# Small molecules identified in beef fat from a cut end by LC-MS/MS

Fat taken from the middle region of the end of a beef (Bos taurus) cut was analysed by reversed-phase liquid chromatography with tandem mass spectrometry in positive ion mode. Compounds were named by matching fragment spectra to spectral libraries.

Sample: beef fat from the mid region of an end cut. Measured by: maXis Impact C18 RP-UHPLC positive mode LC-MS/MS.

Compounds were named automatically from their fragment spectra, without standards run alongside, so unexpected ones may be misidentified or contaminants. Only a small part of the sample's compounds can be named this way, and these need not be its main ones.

3-Methylhistidine
Anserine
Carnosine
Histidine
Phenylalanine
Riboflavin
Tryptophan
Tyrosine

The histidine dipeptides carnosine and anserine and 3-methylhistidine are characteristic of skeletal muscle, so the fat sample evidently included some lean tissue. Riboflavin and free aromatic amino acids were also identified.